## Protein abundance in unstimulated human NCI-H1975 lung carcinoma cells (rows 1–253 of 3046)

NCI-H1975 is a human non-small cell lung adenocarcinoma cell line. Whole-cell lysates of cells grown without added stimulus were analysed by label-free shotgun proteomics. They served as the untreated baseline for a TGF-beta stimulation benchmark experiment.

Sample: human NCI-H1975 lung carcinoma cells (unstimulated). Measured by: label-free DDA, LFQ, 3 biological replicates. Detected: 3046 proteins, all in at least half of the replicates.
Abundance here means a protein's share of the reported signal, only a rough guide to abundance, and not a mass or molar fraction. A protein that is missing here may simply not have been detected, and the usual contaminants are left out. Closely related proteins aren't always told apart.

ACTG1 Actin, cytoplasmic 2 [P63261]; 6.4%
ENO1 Alpha-enolase [P06733]; 1.8%
KRT8 Keratin, type II cytoskeletal 8 [P05787]; 1.7%
MYH9 Myosin-9 [P35579]; 1.6%
GAPDH Glyceraldehyde-3-phosphate dehydrogenase [P04406]; 1.6%
HSP90AB1 Heat shock protein HSP 90-beta [P08238]; 1.5%
VIM Vimentin [P08670]; 1.3%
FLNA Filamin-A [P21333]; 1.3%
PKM Pyruvate kinase PKM [P14618]; 1.2%
TUBA1B Tubulin alpha-1B chain [P68363]; 1.2%
EEF2 Elongation factor 2 [P13639]; 1.2%
KRT18 Keratin, type I cytoskeletal 18 [P05783]; 1.2%
EEF1A2 Elongation factor 1-alpha 2 [Q05639]; 1.2%
KRT19 Keratin, type I cytoskeletal 19 [P08727]; 1.1%
HSP90AA1 Heat shock protein HSP 90-alpha [P07900]; 1.1%
HSPA8 Heat shock cognate 71 kDa protein [P11142]; 1.1%
TUBB4B Tubulin beta-4B chain [P68371]; 1%
KRT7 Keratin, type II cytoskeletal 7 [P08729]; 1%
ALDOA Fructose-bisphosphate aldolase A [P04075]; 0.93%
LMNA Prelamin-A/C [P02545]; 0.86%
HSPD1 60 kDa heat shock protein, mitochondrial [P10809]; 0.84%
ACTA1/ACTC1/ACTA2/… Actin, alpha skeletal muscle [P68133]; 0.75%
FASN Fatty acid synthase [P49327]; 0.74%
LDHA L-lactate dehydrogenase A chain [P00338]; 0.7%
PPIA Peptidyl-prolyl cis-trans isomerase A [P62937]; 0.67%
H2BC12L/H2BC14/H2BC15/… Histone H2B type F-S [P57053]; 0.66%
PGK1 Phosphoglycerate kinase 1 [P00558]; 0.64%
TKT Transketolase [P29401]; 0.59%
HSPB1 Heat shock protein beta-1 [P04792]; 0.59%
PLEC Plectin [Q15149]; 0.59%
AHNAK Neuroblast differentiation-associated protein AHNAK [Q09666]; 0.55%
ANXA2/ANXA2P2 Annexin A2 [P07355]; 0.54%
ANXA1 Annexin A1 [P04083]; 0.53%
FLNB Filamin-B [O75369]; 0.5%
DYNC1H1 Cytoplasmic dynein 1 heavy chain 1 [Q14204]; 0.48%
HSPA5 Endoplasmic reticulum chaperone BiP [P11021]; 0.45%
MSN Moesin [P26038]; 0.45%
ACTN4 Alpha-actinin-4 [O43707]; 0.42%
HNRNPA2B1 Heterogeneous nuclear ribonucleoproteins A2/B1 [P22626]; 0.41%
NCL Nucleolin [P19338]; 0.41%
MDH2 Malate dehydrogenase, mitochondrial [P40926]; 0.4%
EEF1A1/EEF1A1P5 Elongation factor 1-alpha 1 [P68104]; 0.4%
AKR1B1 Aldo-keto reductase family 1 member B1 [P15121]; 0.38%
RPS27A/UBA52/UBB/… Ubiquitin-ribosomal protein eS31 fusion protein [P62979]; 0.38%
GSTP1 Glutathione S-transferase P [P09211]; 0.37%
H4C1 Histone H4 [P62805]; 0.36%
ATP5F1B ATP synthase F(1) complex subunit beta, mitochondrial [P06576]; 0.36%
PFN1 Profilin-1 [P07737]; 0.35%
H2AC14/H2AC12/H2AJ/… Histone H2A type 1-J [Q99878]; 0.35%
G6PD Glucose-6-phosphate 1-dehydrogenase [P11413]; 0.34%
NAMPT Nicotinamide phosphoribosyltransferase [P43490]; 0.33%
LDHB L-lactate dehydrogenase B chain [P07195]; 0.32%
HNRNPM Heterogeneous nuclear ribonucleoprotein M [P52272]; 0.32%
HSPA1B/HSPA1A Heat shock 70 kDa protein 1B [P0DMV9]; 0.32%
NPM1 Nucleophosmin [P06748]; 0.32%
CLTC Clathrin heavy chain 1 [Q00610]; 0.31%
HNRNPA1/HNRNPA1L2 Heterogeneous nuclear ribonucleoprotein A1 [P09651]; 0.31%
HSPA9 Stress-70 protein, mitochondrial [P38646]; 0.3%
ACTN1 Alpha-actinin-1 [P12814]; 0.3%
PRDX1 Peroxiredoxin-1 [Q06830]; 0.28%
NME2/NME2P1 Nucleoside diphosphate kinase B [P22392]; 0.28%
HNRNPK Heterogeneous nuclear ribonucleoprotein K [P61978]; 0.28%
TUBB Tubulin beta chain [P07437]; 0.27%
UBA1 Ubiquitin-like modifier-activating enzyme 1 [P22314]; 0.26%
ATP5F1A ATP synthase F(1) complex subunit alpha, mitochondrial [P25705]; 0.26%
TPI1 Triosephosphate isomerase [P60174]; 0.26%
ACLY ATP-citrate synthase [P53396]; 0.26%
CALR Calreticulin [P27797]; 0.26%
HNRNPU Heterogeneous nuclear ribonucleoprotein U [Q00839]; 0.25%
HSP90B1 Endoplasmin [P14625]; 0.25%
SLC25A6 ADP/ATP translocase 3 [P12236]; 0.24%
TRIM28 Transcription intermediary factor 1-beta [Q13263]; 0.24%
H3C15/H3-4/H3-3A/… Histone H3.2 [Q71DI3]; 0.23%
SPTAN1 Spectrin alpha chain, non-erythrocytic 1 [Q13813]; 0.23%
P4HB Protein disulfide-isomerase [P07237]; 0.23%
EEF1G Elongation factor 1-gamma [P26641]; 0.23%
CFL1 Cofilin-1 [P23528]; 0.23%
YWHAE 14-3-3 protein epsilon [P62258]; 0.23%
FSCN1 Fascin [Q16658]; 0.22%
LGALS1 Galectin-1 [P09382]; 0.22%
SPTBN1 Spectrin beta chain, non-erythrocytic 1 [Q01082]; 0.21%
EIF4A1 Eukaryotic initiation factor 4A-I [P60842]; 0.21%
VCP Transitional endoplasmic reticulum ATPase [P55072]; 0.2%
EIF4A2 Eukaryotic initiation factor 4A-II [Q14240]; 0.2%
AHCY Adenosylhomocysteinase [P23526]; 0.2%
ANXA5 Annexin A5 [P08758]; 0.2%
YWHAZ 14-3-3 protein zeta/delta [P63104]; 0.2%
MTHFD1 C-1-tetrahydrofolate synthase, cytoplasmic [P11586]; 0.19%
IQGAP1 Ras GTPase-activating-like protein IQGAP1 [P46940]; 0.19%
PYGB Glycogen phosphorylase, brain form [P11216]; 0.19%
PDIA4 Protein disulfide-isomerase A4 [P13667]; 0.19%
PDIA3 Protein disulfide-isomerase A3 [P30101]; 0.18%
RPL4 Large ribosomal subunit protein uL4 [P36578]; 0.17%
RPS4X Small ribosomal subunit protein eS4, X isoform [P62701]; 0.17%
HNRNPC Heterogeneous nuclear ribonucleoproteins C1/C2 [P07910]; 0.17%
EPRS1 Bifunctional glutamate/proline--tRNA ligase [P07814]; 0.17%
XRCC6 X-ray repair cross-complementing protein 6 [P12956]; 0.16%
EIF3A Eukaryotic translation initiation factor 3 subunit A [Q14152]; 0.16%
CCT8 T-complex protein 1 subunit theta [P50990]; 0.16%
RPS3 Small ribosomal subunit protein uS3 [P23396]; 0.16%
MVP Major vault protein [Q14764]; 0.15%
XRCC5 X-ray repair cross-complementing protein 5 [P13010]; 0.15%
PRKDC DNA-dependent protein kinase catalytic subunit [P78527]; 0.15%
MYOF Myoferlin [Q9NZM1]; 0.15%
TXN Thioredoxin [P10599]; 0.15%
RPL3 Large ribosomal subunit protein uL3 [P39023]; 0.15%
CTTN Src substrate cortactin [Q14247]; 0.14%
IMPDH2 Inosine-5'-monophosphate dehydrogenase 2 [P12268]; 0.14%
LRPPRC Leucine-rich PPR motif-containing protein, mitochondrial [P42704]; 0.14%
TUFM Elongation factor Tu, mitochondrial [P49411]; 0.14%
DHX9 ATP-dependent RNA helicase A [Q08211]; 0.14%
AARS1 Alanine--tRNA ligase, cytoplasmic [P49588]; 0.14%
GANAB Neutral alpha-glucosidase AB [Q14697]; 0.14%
PARP1 Poly [ADP-ribose] polymerase 1 [P09874]; 0.14%
OAT Ornithine aminotransferase, mitochondrial [P04181]; 0.14%
CCT2 T-complex protein 1 subunit beta [P78371]; 0.13%
HSPA4 Heat shock 70 kDa protein 4 [P34932]; 0.13%
SND1 Staphylococcal nuclease domain-containing protein 1 [Q7KZF4]; 0.13%
TUBB3 Tubulin beta-3 chain [Q13509]; 0.13%
RPS9 Small ribosomal subunit protein uS4 [P46781]; 0.13%
CCT3 T-complex protein 1 subunit gamma [P49368]; 0.13%
PRDX2 Peroxiredoxin-2 [P32119]; 0.13%
GPI Glucose-6-phosphate isomerase [P06744]; 0.13%
PLS3 Plastin-3 [P13797]; 0.13%
SHMT2 Serine hydroxymethyltransferase, mitochondrial [P34897]; 0.13%
PA2G4 Proliferation-associated protein 2G4 [Q9UQ80]; 0.13%
DDX5 Probable ATP-dependent RNA helicase DDX5 [P17844]; 0.13%
EZR Ezrin [P15311]; 0.13%
PGAM1 Phosphoglycerate mutase 1 [P18669]; 0.13%
RAN GTP-binding nuclear protein Ran [P62826]; 0.12%
MAP4 Microtubule-associated protein 4 [P27816]; 0.12%
GARS1 Glycine--tRNA ligase [P41250]; 0.12%
IDH1 Isocitrate dehydrogenase [NADP] cytoplasmic [O75874]; 0.12%
WDR1 WD repeat-containing protein 1 [O75083]; 0.12%
ILF3 Interleukin enhancer-binding factor 3 [Q12906]; 0.12%
KPNB1 Importin subunit beta-1 [Q14974]; 0.12%
GLS Glutaminase kidney isoform, mitochondrial [O94925]; 0.12%
PLIN3 Perilipin-3 [O60664]; 0.12%
VDAC1 Non-selective voltage-gated ion channel VDAC1 [P21796]; 0.11%
PABPC1 Polyadenylate-binding protein 1 [P11940]; 0.11%
RPL5 Large ribosomal subunit protein uL18 [P46777]; 0.11%
RACK1 Small ribosomal subunit protein RACK1 [P63244]; 0.11%
CORO1B Coronin-1B [Q9BR76]; 0.11%
NPEPPS Puromycin-sensitive aminopeptidase [P55786]; 0.11%
HSPE1 10 kDa heat shock protein, mitochondrial [P61604]; 0.11%
MYL6 Myosin light polypeptide 6 [P60660]; 0.11%
CCT6A T-complex protein 1 subunit zeta [P40227]; 0.11%
PRKCSH Glucosidase 2 subunit beta [P14314]; 0.11%
GLUD1/GLUD2 Glutamate dehydrogenase 1, mitochondrial [P00367]; 0.11%
CDC37 Hsp90 co-chaperone Cdc37 [Q16543]; 0.11%
DPYSL2 Dihydropyrimidinase-related protein 2 [Q16555]; 0.11%
CCT4 T-complex protein 1 subunit delta [P50991]; 0.11%
CCT5 T-complex protein 1 subunit epsilon [P48643]; 0.11%
DSP Desmoplakin [P15924]; 0.11%
RPL6 Large ribosomal subunit protein eL6 [Q02878]; 0.11%
ALDOC Fructose-bisphosphate aldolase C [P09972]; 0.11%
TLN1 Talin-1 [Q9Y490]; 0.11%
WARS1 Tryptophan--tRNA ligase, cytoplasmic [P23381]; 0.11%
SERPINH1 Serpin H1 [P50454]; 0.11%
RPLP0/RPLP0P6 Large ribosomal subunit protein uL10 [P05388]; 0.1%
EIF3B Eukaryotic translation initiation factor 3 subunit B [P55884]; 0.1%
HNRNPA3 Heterogeneous nuclear ribonucleoprotein A3 [P51991]; 0.1%
ATP1A1 Sodium/potassium-transporting ATPase subunit alpha-1 [P05023]; 0.1%
PFKP ATP-dependent 6-phosphofructokinase, platelet type [Q01813]; 0.1%
EIF5A/EIF5AL1 Eukaryotic translation initiation factor 5A-1 [P63241]; 0.1%
TFRC Transferrin receptor protein 1 [P02786]; 0.099%
NONO Non-POU domain-containing octamer-binding protein [Q15233]; 0.099%
PYGL Glycogen phosphorylase, liver form [P06737]; 0.099%
RPS3A Small ribosomal subunit protein eS1 [P61247]; 0.099%
PCBP2 Poly(rC)-binding protein 2 [Q15366]; 0.098%
SFPQ Splicing factor, proline- and glutamine-rich [P23246]; 0.097%
EIF4G1 Eukaryotic translation initiation factor 4 gamma 1 [Q04637]; 0.097%
ATIC Bifunctional purine biosynthesis protein ATIC [P31939]; 0.096%
VDAC2 Non-selective voltage-gated ion channel VDAC2 [P45880]; 0.095%
CAD Multifunctional protein CAD [P27708]; 0.095%
VCL Vinculin [P18206]; 0.094%
TCP1 T-complex protein 1 subunit alpha [P17987]; 0.093%
TNC Tenascin [P24821]; 0.092%
HADHA Trifunctional enzyme subunit alpha, mitochondrial [P40939]; 0.092%
HMGB1/HMGB1P1 High mobility group protein B1 [P09429]; 0.091%
H1-2 Histone H1.2 [P16403]; 0.091%
IARS1 Isoleucine--tRNA ligase, cytoplasmic [P41252]; 0.091%
RPL18 Large ribosomal subunit protein eL18 [Q07020]; 0.091%
PSMD2 26S proteasome non-ATPase regulatory subunit 2 [Q13200]; 0.09%
CLIC1 Chloride intracellular channel protein 1 [O00299]; 0.09%
RPS8 Small ribosomal subunit protein eS8 [P62241]; 0.089%
KARS1 Lysine--tRNA ligase [Q15046]; 0.089%
RPL13 Large ribosomal subunit protein eL13 [P26373]; 0.089%
CS Citrate synthase, mitochondrial [O75390]; 0.089%
RPL8 Large ribosomal subunit protein uL2 [P62917]; 0.089%
UGDH UDP-glucose 6-dehydrogenase [O60701]; 0.089%
HNRNPH1 Heterogeneous nuclear ribonucleoprotein H [P31943]; 0.087%
PPP2R1A Serine/threonine-protein phosphatase 2A 65 kDa regulatory subunit A alpha isoform [P30153]; 0.087%
CCT7 T-complex protein 1 subunit eta [Q99832]; 0.086%
RPN1 Dolichyl-diphosphooligosaccharide--protein glycosyltransferase subunit 1 [P04843]; 0.086%
DDX39B Spliceosome RNA helicase DDX39B [Q13838]; 0.085%
CTSD Cathepsin D [P07339]; 0.085%
ILF2 Interleukin enhancer-binding factor 2 [Q12905]; 0.084%
RPS2 Small ribosomal subunit protein uS5 [P15880]; 0.084%
LMNB1 Lamin-B1 [P20700]; 0.084%
COPA Coatomer subunit alpha [P53621]; 0.081%
RPL7 Large ribosomal subunit protein uL30 [P18124]; 0.08%
DARS1 Aspartate--tRNA ligase, cytoplasmic [P14868]; 0.08%
STIP1 Stress-induced-phosphoprotein 1 [P31948]; 0.08%
GOT2 Aspartate aminotransferase, mitochondrial [P00505]; 0.08%
TAGLN2 Transgelin-2 [P37802]; 0.079%
TRAP1 Heat shock protein 75 kDa, mitochondrial [Q12931]; 0.079%
HNRNPL Heterogeneous nuclear ribonucleoprotein L [P14866]; 0.079%
MATR3 Matrin-3 [P43243]; 0.079%
DPP3 Dipeptidyl peptidase 3 [Q9NY33]; 0.079%
PTBP1 Polypyrimidine tract-binding protein 1 [P26599]; 0.078%
HDLBP Vigilin [Q00341]; 0.078%
GDI2 Rab GDP dissociation inhibitor beta [P50395]; 0.078%
TARS1 Threonine--tRNA ligase 1, cytoplasmic [P26639]; 0.078%
GOT1 Aspartate aminotransferase, cytoplasmic [P17174]; 0.077%
PCNA Proliferating cell nuclear antigen [P12004]; 0.077%
CANX Calnexin [P27824]; 0.077%
RAB1B Ras-related protein Rab-1B [Q9H0U4]; 0.077%
RPL15 Large ribosomal subunit protein eL15 [P61313]; 0.076%
YBX1 Y-box-binding protein 1 [P67809]; 0.076%
AHNAK2 Protein AHNAK2 [Q8IVF2]; 0.076%
RPL7A Large ribosomal subunit protein eL8 [P62424]; 0.076%
PREP Prolyl endopeptidase [P48147]; 0.076%
CAP1 Adenylyl cyclase-associated protein 1 [Q01518]; 0.075%
EEF1D Elongation factor 1-delta [P29692]; 0.075%
SYNCRIP Heterogeneous nuclear ribonucleoprotein Q [O60506]; 0.074%
HNRNPF Heterogeneous nuclear ribonucleoprotein F [P52597]; 0.074%
COPB1 Coatomer subunit beta [P53618]; 0.073%
PPIB Peptidyl-prolyl cis-trans isomerase B [P23284]; 0.072%
SLC25A5 ADP/ATP translocase 2 [P05141]; 0.072%
SLC3A2 Amino acid transporter heavy chain SLC3A2 [P08195]; 0.072%
FDPS Farnesyl pyrophosphate synthase [P14324]; 0.072%
VARS1 Valine--tRNA ligase [P26640]; 0.072%
RPL27 Large ribosomal subunit protein eL27 [P61353]; 0.072%
PC Pyruvate carboxylase, mitochondrial [P11498]; 0.071%
HNRNPD Heterogeneous nuclear ribonucleoprotein D0 [Q14103]; 0.07%
EIF2S1 Eukaryotic translation initiation factor 2 subunit 1 [P05198]; 0.07%
PGD 6-phosphogluconate dehydrogenase, decarboxylating [P52209]; 0.07%
CALU Calumenin [O43852]; 0.07%
DLD Dihydrolipoyl dehydrogenase, mitochondrial [P09622]; 0.069%
RPS7 Small ribosomal subunit protein eS7 [P62081]; 0.069%
PPA1 Inorganic pyrophosphatase [Q15181]; 0.069%
ARF1/ARF3 ADP-ribosylation factor 1 [P84077]; 0.069%
DDX3X/DDX3Y ATP-dependent RNA helicase DDX3X [O00571]; 0.068%
MDH1 Malate dehydrogenase, cytoplasmic [P40925]; 0.067%
RPS6 Small ribosomal subunit protein eS6 [P62753]; 0.066%
RUVBL2 RuvB-like 2 [Q9Y230]; 0.065%
LMNB2 Lamin-B2 [Q03252]; 0.065%
TPM4 Tropomyosin alpha-4 chain [P67936]; 0.065%
SFN 14-3-3 protein sigma [P31947]; 0.064%
RARS1 Arginine--tRNA ligase, cytoplasmic [P54136]; 0.064%
EIF3C/EIF3CL Eukaryotic translation initiation factor 3 subunit C [Q99613]; 0.063%
PDCD6IP Programmed cell death 6-interacting protein [Q8WUM4]; 0.063%

Alongside actin, glycolytic enzymes and chaperones, the simple-epithelial keratins 8, 18, 19 and 7 are among the most abundant proteins, marking these cells as epithelial. Vimentin is also plentiful.